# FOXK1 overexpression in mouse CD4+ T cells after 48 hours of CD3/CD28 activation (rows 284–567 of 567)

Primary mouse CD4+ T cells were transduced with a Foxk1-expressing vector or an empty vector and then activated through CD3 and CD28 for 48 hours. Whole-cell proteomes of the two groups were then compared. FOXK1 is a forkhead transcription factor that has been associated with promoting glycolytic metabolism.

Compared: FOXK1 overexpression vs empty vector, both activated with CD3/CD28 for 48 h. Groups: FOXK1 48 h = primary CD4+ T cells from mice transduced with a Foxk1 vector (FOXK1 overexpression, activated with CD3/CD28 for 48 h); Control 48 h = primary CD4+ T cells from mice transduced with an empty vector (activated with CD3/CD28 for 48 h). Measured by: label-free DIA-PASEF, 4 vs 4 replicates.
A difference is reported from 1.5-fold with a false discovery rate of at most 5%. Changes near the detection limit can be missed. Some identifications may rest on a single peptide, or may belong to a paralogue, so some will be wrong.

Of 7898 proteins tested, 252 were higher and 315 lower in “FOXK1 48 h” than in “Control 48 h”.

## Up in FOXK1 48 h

| gene | description | fold | q |
| --- | --- | --- | --- |
| Wwp1 | NEDD4-like E3 ubiquitin-protein ligase WWP1 | 1.7-fold | 0.02 |
| Fastk | Fas-activated serine/threonine kinase | 1.7-fold | 0.003 |
| Rasgrp1 | RAS guanyl-releasing protein 1 | 1.7-fold | 0.01 |
| Apip | Methylthioribulose-1-phosphate dehydratase | 1.7-fold | 0.0002 |
| Traf3 | TNF receptor-associated factor 3 | 1.7-fold | 0.001 |
| Asb2 | Ankyrin repeat and SOCS box protein 2 | 1.7-fold | 0.0004 |
| Upp1 | Uridine phosphorylase 1 | 1.7-fold | 0.003 |
| Kif18a | Kinesin-like protein KIF18A | 1.7-fold | 0.04 |
| Relch | RAB11-binding protein RELCH | 1.7-fold | 0.0003 |
| Znf385a | Zinc finger protein 385A | 1.7-fold | 0.004 |
| Slc15a3 | Solute carrier family 15 member 3 | 1.7-fold | 0.001 |
| Ulbp1 | UL16 binding protein 1 | 1.7-fold | 2e-05 |
| Eomes | Eomesodermin homolog | 1.7-fold | 0.002 |
| Rin3 | Ras and Rab interactor 3 | 1.7-fold | 0.0001 |
| Vps13d | Vacuolar protein sorting 13D | 1.7-fold | 0.01 |
| Ifrd1 | Interferon-related developmental regulator 1 | 1.7-fold | 0.0003 |
| Ckb | Creatine kinase B-type | 1.7-fold | 0.0008 |
| Inpp5d | Phosphatidylinositol 3,4,5-trisphosphate 5-phosphatase 1 | 1.6-fold | 7e-06 |
| Uap1 | UDP-N-acetylhexosamine pyrophosphorylase | 1.6-fold | 3e-05 |
| Tiam1 | Rho guanine nucleotide exchange factor TIAM1 | 1.6-fold | 0.0005 |
| Scd1 | Acyl-CoA desaturase 1 | 1.6-fold | 0.001 |
| Melk | Maternal embryonic leucine zipper kinase | 1.6-fold | 0.001 |
| Lxn | Latexin | 1.6-fold | 0.0008 |
| Lrba | LPS-responsive beige-like anchor | 1.6-fold | 4e-05 |
| Cdc42se1 | CDC42 small effector protein 1 | 1.6-fold | 0.003 |
| Zswim8 | Zinc finger SWIM domain-containing protein 8 | 1.6-fold | 0.009 |
| Neu1 | Sialidase-1 | 1.6-fold | 0.0002 |
| Tspan14 | Tetraspanin-14 | 1.6-fold | 0.0004 |
| Gdpd5 | Glycerophosphodiester phosphodiesterase domain-containing protein 5 | 1.6-fold | 0.02 |
| Zbtb17 | Zinc finger and BTB domain-containing protein 17 | 1.6-fold | 0.009 |
| Eef2k | Eukaryotic elongation factor 2 kinase | 1.6-fold | 0.005 |
| Gdpgp1 | GDP-D-glucose phosphorylase 1 | 1.6-fold | 0.005 |
| Gpbp1 | Vasculin | 1.6-fold | 0.01 |
| Abtb2 | Ankyrin repeat and BTB/POZ domain-containing protein 2 | 1.6-fold | 0.001 |
| Nfkb2 | Nuclear factor NF-kappa-B p100 subunit | 1.6-fold | 3e-05 |
| Tgfbrap1 | Transforming growth factor-beta receptor-associated protein 1 | 1.6-fold | 0.03 |
| Serhl | Serine hydrolase-like protein | 1.6-fold | 0.003 |
| Gstt3 | Glutathione S-transferase theta-3 | 1.6-fold | 0.0002 |
| Ly6c1 | Lymphocyte antigen 6C1 | 1.6-fold | 0.008 |
| Otulin | Ubiquitin thioesterase otulin | 1.6-fold | 1e-05 |
| Map4k2 | Mitogen-activated protein kinase kinase kinase kinase 2 | 1.6-fold | 0.002 |
| Dzip3 | E3 ubiquitin-protein ligase DZIP3 | 1.6-fold | 0.005 |
| Neil3 | Endonuclease 8-like 3 | 1.6-fold | 0.01 |
| Lcmt2 | tRNA wybutosine-synthesizing protein 4 | 1.6-fold | 0.04 |
| Wwox | WW domain-containing oxidoreductase | 1.6-fold | 0.002 |
| Pik3r1 | Phosphatidylinositol 3-kinase regulatory subunit alpha | 1.6-fold | 2e-05 |
| Snx18 | Sorting nexin | 1.6-fold | 0.0008 |
| Zyx | Zyxin | 1.6-fold | 0.0003 |
| Gabarap | Gamma-aminobutyric acid receptor associated protein | 1.6-fold | 0.001 |
| Orai1 | Calcium release-activated calcium channel protein 1 | 1.6-fold | 6e-05 |
| Znf296 | Zinc finger protein 296 | 1.6-fold | 0.02 |
| Relb | Transcription factor RelB | 1.6-fold | 4e-05 |
| Zfp874b | Regulator of sex-limitation candidate 16 | 1.6-fold | 0.04 |
| Cdkn2c | Cyclin-dependent kinase 4 inhibitor C | 1.6-fold | 0.03 |
| Dop1b | Protein DOP1B | 1.6-fold | 0.0007 |
| Pik3ca | Phosphatidylinositol 4,5-bisphosphate 3-kinase catalytic subunit alpha isoform | 1.6-fold | 0.01 |
| Hic1 | Hypermethylated in cancer 1 | 1.6-fold | 0.009 |
| Cd38 | ADP-ribosyl cyclase/cyclic ADP-ribose hydrolase 1 | 1.6-fold | 0.02 |
| Ift25 | Intraflagellar transport protein 25 homolog | 1.6-fold | 0.003 |
| Aspm | Abnormal spindle-like microcephaly-associated protein homolog | 1.6-fold | 0.003 |
| Znf827 | Zinc finger protein 827 | 1.6-fold | 0.05 |
| Slc9a6 | Sodium/hydrogen exchanger 6 | 1.6-fold | 0.007 |
| Gm21985 | Predicted gene 21985 | 1.6-fold | 0.02 |
| Camsap2 | Calmodulin-regulated spectrin-associated protein 2 | 1.6-fold | 0.02 |
| Zfp959 | Zinc finger protein 959 | 1.6-fold | 0.02 |
| Senp2 | Sentrin-specific protease 2 | 1.6-fold | 0.02 |
| Sesn2 | Sestrin-2 | 1.6-fold | 0.002 |
| Sema4b | Semaphorin-4B | 1.6-fold | 0.0001 |
| Gdi1 | Rab GDP dissociation inhibitor alpha | 1.6-fold | 0.0001 |
| Mgat5 | Alpha-1,6-mannosylglycoprotein 6-beta-N-acetylglucosaminyltransferase A | 1.6-fold | 0.003 |
| Mier3 | Mesoderm induction early response protein 3 | 1.6-fold | 0.0007 |
| Ralgapa1 | Ral GTPase activating protein, alpha subunit 1 | 1.6-fold | 0.01 |
| Uhrf1bp1 | UHRF1 (ICBP90) binding protein 1 | 1.6-fold | 0.05 |
| Pcgf5 | Polycomb group RING finger protein 5 | 1.6-fold | 0.009 |
| Kif14 | Kinesin-like protein KIF14 | 1.6-fold | 0.0003 |
| Tmem179b | Transmembrane protein 179B | 1.6-fold | 0.01 |
| Ptpre | Receptor-type tyrosine-protein phosphatase epsilon | 1.5-fold | 0.003 |
| Wasl | Actin nucleation-promoting factor WASL | 1.5-fold | 0.003 |
| Runx2 | Runt-related transcription factor | 1.5-fold | 0.0006 |
| Akr1c12 | Aldo-keto reductase a | 1.5-fold | 0.02 |
| Ksr1 | Kinase suppressor of Ras 1 | 1.5-fold | 0.0001 |
| Taf9b | Transcription initiation factor TFIID subunit 9B | 1.5-fold | 0.01 |
| Raph1 | Ras association (RalGDS/AF-6) and pleckstrin homology domains 1 | 1.5-fold | 4e-05 |
| Fzr1 | Fizzy-related protein homolog | 1.5-fold | 0.001 |
| Rhog | Rho-related GTP-binding protein RhoG | 1.5-fold | 3e-05 |
| Tspan31 | Tetraspanin-31 | 1.5-fold | 0.006 |
| Tubb2a | Tubulin beta-2A chain | 1.5-fold | 0.003 |
| Limd2 | LIM domain-containing protein 2 | 1.5-fold | 0.0001 |
| Mdm1 | Nuclear protein MDM1 | 1.5-fold | 0.02 |
| Mbnl2 | Muscleblind-like protein 2 | 1.5-fold | 0.002 |
| Mtf1 | Metal regulatory transcription factor 1 | 1.5-fold | 0.02 |
| Nr4a3 | Nuclear receptor subfamily 4 group A member 3 | 1.5-fold | 0.0008 |
| Ccng1 | Cyclin-G1 | 1.5-fold | 0.03 |
| Slc4a2 | Anion exchange protein 2 | 1.5-fold | 0.0002 |
| Galm | Galactose mutarotase | 1.5-fold | 0.002 |
| Sppl2a | Signal peptide peptidase-like 2A | 1.5-fold | 0.03 |
| Rab20 | Ras-related protein Rab-20 | 1.5-fold | 0.02 |
| Gmppb | Mannose-1-phosphate guanylyltransferase catalytic subunit beta | 1.5-fold | 0.0002 |
| Spg11 | Spatacsin | 1.5-fold | 0.02 |
| Zfpm1 | Zinc finger protein ZFPM1 | 1.5-fold | 0.004 |
| Mtmr6 | Phosphatidylinositol-3,5-bisphosphate 3-phosphatase MTMR6 | 1.5-fold | 0.0002 |
| Shtn1 | Shootin-1 | 1.5-fold | 0.0002 |
| Rusc1 | RUN and SH3 domain containing 1 | 1.5-fold | 0.003 |
| Gpm6b | Neuronal membrane glycoprotein M6-b | 1.5-fold | 0.02 |
| Hivep1 | Zinc finger protein 40 | 1.5-fold | 0.02 |
| Fntb | Protein farnesyltransferase subunit beta | 1.5-fold | 0.0003 |
| Rhof | Rho-related GTP-binding protein RhoF | 1.5-fold | 0.01 |

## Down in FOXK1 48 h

| gene | protein name | fold | q |
| --- | --- | --- | --- |
| Fth1 | Ferritin heavy chain | 1.8-fold | 0.0008 |
| Rnf213 | E3 ubiquitin-protein ligase RNF213 | 1.7-fold | 2e-05 |
| Gm55359 | Predicted gene, 55359 | 1.7-fold | 0.01 |
| Ghitm | Growth hormone-inducible transmembrane protein | 1.7-fold | 0.009 |
| Gigyf1 | GRB10-interacting GYF protein 1 | 1.7-fold | 0.0008 |
| Spp2 | Secreted phosphoprotein 24 | 1.7-fold | 0.02 |
| Tmem167a | Protein kish-A | 1.7-fold | 0.01 |
| Vnn1 | Pantetheinase | 1.7-fold | 0.007 |
| Rcc2 | Protein RCC2 | 1.7-fold | 6e-06 |
| Samsn1 | SAM domain-containing protein SAMSN-1 | 1.7-fold | 2e-05 |
| Malt1 | Mucosa-associated lymphoid tissue lymphoma translocation protein 1 homolog | 1.7-fold | 1e-05 |
| Rabif | Guanine nucleotide exchange factor MSS4 | 1.7-fold | 0.03 |
| Fkbp11 | Peptidyl-prolyl cis-trans isomerase FKBP11 | 1.7-fold | 0.0002 |
| Mcfd2 | Multiple coagulation factor deficiency protein 2 homolog | 1.7-fold | 0.04 |
| Stap1 | Signal-transducing adaptor protein 1 | 1.7-fold | 3e-05 |
| Plcg2 | 1-phosphatidylinositol 4,5-bisphosphate phosphodiesterase gamma-2 | 1.7-fold | 0.002 |
| Tyw1 | S-adenosyl-L-methionine-dependent tRNA 4-demethylwyosine synthase TYW1 | 1.7-fold | 0.0002 |
| Nfil3 | Nuclear factor interleukin-3-regulated protein | 1.7-fold | 0.0005 |
| Acss1 | Acetyl-coenzyme A synthetase 2-like, mitochondrial | 1.7-fold | 5e-05 |
| mt-Nd3 | NADH-ubiquinone oxidoreductase chain 3 | 1.7-fold | 0.0008 |
| Pttg1 | Securin | 1.7-fold | 0.002 |
| Hif1an | Hypoxia-inducible factor 1-alpha inhibitor | 1.7-fold | 0.001 |
| Pea15 | Astrocytic phosphoprotein PEA-15 | 1.7-fold | 0.02 |
| Cyp2s1 | Cytochrome P450 2S1 | 1.7-fold | 0.005 |
| Stmn1 | Stathmin | 1.7-fold | 0.001 |
| Cdc42se2 | CDC42 small effector protein 2 | 1.7-fold | 0.005 |
| Mmut | Methylmalonyl-CoA mutase, mitochondrial | 1.7-fold | 3e-05 |
| Gng2 | Guanine nucleotide-binding protein G(I)/G(S)/G(O) subunit gamma-2 | 1.7-fold | 0.004 |
| Oxa1l | Mitochondrial inner membrane protein OXA1L | 1.7-fold | 0.02 |
| Col18a1 | Collagen alpha-1(XVIII) chain | 1.7-fold | 0.003 |
| Ccs | Copper chaperone for superoxide dismutase | 1.7-fold | 0.03 |
| Ecm1 | Extracellular matrix protein 1 | 1.7-fold | 0.005 |
| Nfkbia | NF-kappa-B inhibitor alpha | 1.7-fold | 0.009 |
| Galnt7 | N-acetylgalactosaminyltransferase 7 | 1.7-fold | 0.0002 |
| Pmf1 | Polyamine-modulated factor 1 | 1.7-fold | 0.02 |
| Ube2a | Ubiquitin-conjugating enzyme E2 A | 1.7-fold | 0.02 |
| Hpdl | 4-hydroxyphenylpyruvate dioxygenase-like protein | 1.7-fold | 0.0007 |
| Hadhb | Trifunctional enzyme subunit beta, mitochondrial | 1.7-fold | 0.0002 |
| Padi2 | Protein-arginine deiminase type-2 | 1.7-fold | 0.0005 |
| Satb1 | DNA-binding protein SATB1 | 1.7-fold | 2e-05 |
| Vps37b | Vacuolar protein sorting-associated protein 37B | 1.7-fold | 0.005 |
| Fndc3a | Fibronectin type-III domain-containing protein 3A | 1.7-fold | 0.006 |
| Arpp19 | cAMP-regulated phosphoprotein 19 | 1.7-fold | 0.01 |
| Acsl6 | Long-chain-fatty-acid--CoA ligase 6 | 1.7-fold | 0.0002 |
| Cmpk2 | UMP-CMP kinase 2, mitochondrial | 1.7-fold | 0.03 |
| Tspo | Translocator protein | 1.7-fold | 0.02 |
| Tcf7 | Transcription factor 7, T cell specific | 1.7-fold | 0.05 |
| Ifitm1 | Interferon-induced transmembrane protein 1 | 1.7-fold | 0.0008 |
| Tmed5 | Transmembrane emp24 domain-containing protein 5 | 1.7-fold | 0.003 |
| Lag3 | Lymphocyte activation gene 3 protein | 1.7-fold | 6e-05 |
| Slc7a6 | Y+L amino acid transporter 2 | 1.7-fold | 0.002 |
| B4galt5 | Beta-1,4-galactosyltransferase 5 | 1.7-fold | 0.002 |
| C3 | Complement C3 | 1.7-fold | 0.004 |
| Prxl2b | Prostamide/prostaglandin F synthase | 1.7-fold | 0.02 |
| Gtf2a2 | Transcription initiation factor IIA subunit 2 | 1.6-fold | 0.05 |
| Nme4 | Nucleoside diphosphate kinase, mitochondrial | 1.6-fold | 0.0005 |
| Mtfp1 | Mitochondrial fission process protein 1 | 1.6-fold | 0.0007 |
| Q9D937 | Uncharacterized protein C11orf98 homolog | 1.6-fold | 0.002 |
| Ethe1 | Persulfide dioxygenase ETHE1, mitochondrial | 1.6-fold | 2e-05 |
| Gpt2 | Alanine aminotransferase 2 | 1.6-fold | 0.01 |
| Gbp2 | Guanylate-binding protein 2 | 1.6-fold | 2e-05 |
| Txndc12 | Thioredoxin domain-containing protein 12 | 1.6-fold | 0.0008 |
| Kifap3 | Kinesin-associated protein 3 | 1.6-fold | 0.006 |
| Nid1 | Nidogen-1 | 1.6-fold | 0.04 |
| Cd27 | CD27 antigen | 1.6-fold | 0.0008 |
| Fam136a | Protein FAM136A | 1.6-fold | 0.003 |
| C1galt1 | Glycoprotein-N-acetylgalactosamine 3-beta-galactosyltransferase 1 | 1.6-fold | 0.02 |
| Stard3nl | STARD3 N-terminal-like protein | 1.6-fold | 0.003 |
| Idua | Alpha-L-iduronidase | 1.6-fold | 0.04 |
| Aldh5a1 | Succinate-semialdehyde dehydrogenase, mitochondrial | 1.6-fold | 0.02 |
| Gbp8 | Guanylate-binding protein 8 | 1.6-fold | 0.01 |
| Ctsw | Cathepsin W | 1.6-fold | 0.0003 |
| Gimap7 | GTPase, IMAP family member 7 | 1.6-fold | 2e-05 |
| Coa6 | Cytochrome c oxidase assembly factor 6 homolog | 1.6-fold | 0.0003 |
| Atp5me | ATP synthase F(0) complex subunit e, mitochondrial | 1.6-fold | 0.03 |
| Timm13 | Mitochondrial import inner membrane translocase subunit Tim13 | 1.6-fold | 0.01 |
| Cd1d1 | Antigen-presenting glycoprotein CD1d1 | 1.6-fold | 0.007 |
| Il7r | Interleukin-7 receptor subunit alpha | 1.6-fold | 0.005 |
| Il3 | Interleukin-3 | 1.6-fold | 0.0007 |
| Me2 | NAD-dependent malic enzyme, mitochondrial | 1.6-fold | 0.0004 |
| Grap | GRB2-related adapter protein | 1.6-fold | 3e-05 |
| Mrps26 | Small ribosomal subunit protein mS26 | 1.6-fold | 0.008 |
| Nrm | Nurim | 1.6-fold | 0.0006 |
| Tm2d3 | TM2 domain-containing protein 3 | 1.6-fold | 0.03 |
| Ptdss2 | Phosphatidylserine synthase 2 | 1.6-fold | 0.003 |
| Sigirr | Single Ig IL-1-related receptor | 1.6-fold | 0.0003 |
| Itih2 | Inter-alpha-trypsin inhibitor heavy chain H2 | 1.6-fold | 0.0008 |
| Cox7a2l | Cytochrome c oxidase subunit 7A2-like, mitochondrial | 1.6-fold | 0.007 |
| Cd3g | T-cell surface glycoprotein CD3 gamma chain | 1.6-fold | 0.01 |
| Casp1 | Caspase-1 | 1.6-fold | 2e-05 |
| Them6 | Protein THEM6 | 1.6-fold | 0.0008 |
| Mrpl38 | Large ribosomal subunit protein mL38 | 1.6-fold | 0.02 |
| Ccnd3 | G1/S-specific cyclin-D3 | 1.6-fold | 0.008 |
| Ctsc | Dipeptidyl peptidase 1 | 1.6-fold | 0.03 |
| Prf1 | Perforin-1 | 1.6-fold | 0.0003 |
| Ccdc90b | Coiled-coil domain-containing protein 90B, mitochondrial | 1.6-fold | 0.01 |
| Pfdn6 | Prefoldin subunit 6 | 1.6-fold | 0.03 |
| Acads | Short-chain specific acyl-CoA dehydrogenase, mitochondrial | 1.6-fold | 0.005 |
| Hexa | Beta-hexosaminidase subunit alpha | 1.6-fold | 0.005 |
| Sos2 | Son of sevenless homolog 2 | 1.6-fold | 0.02 |
| Fcer1g | High affinity immunoglobulin epsilon receptor subunit gamma | 1.6-fold | 0.003 |
| Slc39a10 | Zinc transporter ZIP10 | 1.6-fold | 0.0008 |
| Cox16 | Cytochrome c oxidase assembly protein COX16 homolog, mitochondrial | 1.6-fold | 0.0002 |
| Tmub1 | Transmembrane and ubiquitin-like domain-containing protein 1 | 1.6-fold | 0.008 |
| Mug1 | Murinoglobulin-1 | 1.6-fold | 0.003 |
| Col1a1 | Collagen alpha-1(I) chain | 1.6-fold | 0.004 |
| Ckap4 | Cytoskeleton-associated protein 4 | 1.6-fold | 0.0003 |
| Cebpb | CCAAT/enhancer-binding protein beta | 1.6-fold | 0.002 |
| Eng | Endoglin | 1.6-fold | 0.002 |
| Hadha | Trifunctional enzyme subunit alpha, mitochondrial | 1.6-fold | 3e-05 |
| Acadsb | Short/branched chain specific acyl-CoA dehydrogenase, mitochondrial | 1.6-fold | 0.0001 |
| Erg28 | Ergosterol biosynthetic protein 28 homolog | 1.6-fold | 0.04 |
| Ubash3a | Ubiquitin-associated and SH3 domain-containing protein A | 1.6-fold | 0.006 |
| Clec2d | C-type lectin domain family 2 member D | 1.6-fold | 0.0001 |
| Ivd | Isovaleryl-CoA dehydrogenase, mitochondrial | 1.6-fold | 0.006 |
| Itm2a | Integral membrane protein 2A | 1.6-fold | 0.003 |
| Poglut2 | Protein O-glucosyltransferase 2 | 1.6-fold | 0.0003 |
| Casp3 | Caspase-3 | 1.6-fold | 0.0002 |
| C1qtnf3 | Complement C1q tumor necrosis factor-related protein 3 | 1.6-fold | 0.02 |
| Usp28 | Ubiquitin carboxyl-terminal hydrolase 28 | 1.6-fold | 0.01 |
| Mthfd2 | Bifunctional methylenetetrahydrofolate dehydrogenase/cyclohydrolase, mitochondrial | 1.5-fold | 0.0001 |
| Ssbp1 | Single-stranded DNA-binding protein | 1.5-fold | 9e-05 |
| Sec11a | Signal peptidase complex catalytic subunit SEC11A | 1.5-fold | 0.03 |
| Galnt1 | Polypeptide N-acetylgalactosaminyltransferase 1 | 1.5-fold | 0.002 |
| Tcp11l2 | T-complex protein 11-like protein 2 | 1.5-fold | 0.02 |
| Pafah1b3 | Platelet-activating factor acetylhydrolase IB subunit alpha1 | 1.5-fold | 0.001 |
| Lyrm7 | Complex III assembly factor LYRM7 | 1.5-fold | 0.02 |
| Ech1 | Delta(3,5)-Delta(2,4)-dienoyl-CoA isomerase, mitochondrial | 1.5-fold | 0.008 |
| Akr1c18 | Aldo-keto reductase family 1 member C18 | 1.5-fold | 0.0003 |
| Rab32 | Ras-related protein Rab-32 | 1.5-fold | 0.003 |
| Sp100 | Nuclear antigen Sp100 | 1.5-fold | 5e-05 |
| Ugcg | Ceramide glucosyltransferase | 1.5-fold | 0.001 |
| Tmem50a | Transmembrane protein 50A | 1.5-fold | 0.04 |
| Btla | B- and T-lymphocyte attenuator | 1.5-fold | 0.002 |
| Fam107b | Protein FAM107B | 1.5-fold | 0.001 |
| Cltb | Clathrin light chain B | 1.5-fold | 0.009 |
| Tinf2 | TERF1-interacting nuclear factor 2 | 1.5-fold | 0.01 |
| Dnaja4 | DnaJ homolog subfamily A member 4 | 1.5-fold | 0.003 |
| Tomm22 | Mitochondrial import receptor subunit TOM22 homolog | 1.5-fold | 0.03 |
| Got2 | Aspartate aminotransferase, mitochondrial | 1.5-fold | 0.03 |
| Bag2 | BAG family molecular chaperone regulator 2 | 1.5-fold | 0.001 |
| Fars2 | Phenylalanine--tRNA ligase, mitochondrial | 1.5-fold | 0.007 |
| Afdn | Afadin | 1.5-fold | 0.007 |
| Hgh1 | Protein HGH1 homolog | 1.5-fold | 0.04 |
| Saraf | Store-operated calcium entry-associated regulatory factor | 1.5-fold | 9e-05 |
| Slc2a8 | Solute carrier family 2, facilitated glucose transporter member 8 | 1.5-fold | 0.04 |
| Tfam | Transcription factor A, mitochondrial | 1.5-fold | 0.0004 |
| Hddc2 | 5'-deoxynucleotidase HDDC2 | 1.5-fold | 0.001 |
| Tmem177 | Transmembrane protein 177 | 1.5-fold | 0.003 |
| Haus1 | HAUS augmin-like complex subunit 1 | 1.5-fold | 0.002 |
| Acsf2 | Medium-chain acyl-CoA ligase ACSF2, mitochondrial | 1.5-fold | 7e-05 |
| Efemp1 | EGF-containing fibulin-like extracellular matrix protein 1 | 1.5-fold | 0.03 |
| Sub1 | Activated RNA polymerase II transcriptional coactivator p15 | 1.5-fold | 0.02 |
| S100a4 | Protein S100-A4 | 1.5-fold | 0.02 |
| Dtd1 | D-aminoacyl-tRNA deacylase 1 | 1.5-fold | 6e-05 |
| Alkbh7 | Alpha-ketoglutarate-dependent dioxygenase alkB homolog 7, mitochondrial | 1.5-fold | 0.02 |
| Acad8 | Acyl-Coenzyme A dehydrogenase family, member 8 | 1.5-fold | 0.02 |
| Sh2d3c | SH2 domain-containing protein 3C | 1.5-fold | 0.0003 |
| Cenpn | Centromere protein N | 1.5-fold | 0.005 |
| Gns | N-acetylglucosamine-6-sulfatase | 1.5-fold | 0.02 |
| Tmem126b | Complex I assembly factor TMEM126B, mitochondrial | 1.5-fold | 0.001 |
| Lyrm4 | LYR motif-containing protein 4 | 1.5-fold | 0.002 |
| Nmi | N-myc-interactor | 1.5-fold | 0.0006 |
| Pdk1 | [Pyruvate dehydrogenase (acetyl-transferring)] kinase isozyme 1, mitochondrial | 1.5-fold | 0.002 |
| Dhrs7 | Dehydrogenase/reductase SDR family member 7 | 1.5-fold | 0.006 |
| Hip1r | Huntingtin-interacting protein 1-related protein | 1.5-fold | 0.0008 |
| Smyd3 | Histone-lysine N-methyltransferase SMYD3 | 1.5-fold | 0.001 |
| Klrk1 | NKG2-D type II integral membrane protein | 1.5-fold | 0.02 |
| Syngr1 | Synaptogyrin-1 | 1.5-fold | 0.04 |
| Gsdmd | Gasdermin-D | 1.5-fold | 0.0002 |
| Mcrip2 | MAPK regulated corepressor interacting protein 2 | 1.5-fold | 0.005 |
| Nutf2 | Nuclear transport factor 2 | 1.5-fold | 0.01 |
| Rpa3 | Replication protein A 14 kDa subunit | 1.5-fold | 0.003 |
| Gnptab | N-acetylglucosamine-1-phosphotransferase subunits alpha/beta | 1.5-fold | 0.001 |
| Polr2l | DNA-directed RNA polymerases I, II, and III subunit RPABC5 | 1.5-fold | 0.004 |
| Aldh3a2 | Aldehyde dehydrogenase family 3 member A2 | 1.5-fold | 0.008 |
| Gatc | Glutamyl-tRNA(Gln) amidotransferase subunit C, mitochondrial | 1.5-fold | 0.004 |